RHTO_07691 (5-methyltetrahydropteroyltriglutamate-homocysteine S-methyltransferase), Rhodotorula toruloides

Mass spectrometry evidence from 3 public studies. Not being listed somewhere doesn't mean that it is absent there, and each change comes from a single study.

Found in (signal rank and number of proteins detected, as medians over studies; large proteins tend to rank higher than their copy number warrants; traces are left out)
- cultured cells	no. 20 of 2800 (3 studies, 4 to 35)

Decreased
- xylose vs glucose as sole carbon source, in Rhodotorula toruloides CBS 14 cells grown in batch bioreactor cultures under nitrogen limitation: 1.8× (n=3)
- 120 h stationary phase vs 48 h exponential phase, in Rhodotorula toruloides cells grown on xylose in batch bioreactors: 2.2× (n=3)
- 168 h late stationary phase vs 48 h exponential phase, in Rhodotorula toruloides cells grown on xylose in batch bioreactors: 2.3× (n=3)
- xylose vs glucose as carbon source, exponential phase, in Rhodotorula toruloides CCT 7815 cells grown in batch bioreactors in chemically defined mineral medium: 2.5× (n=2)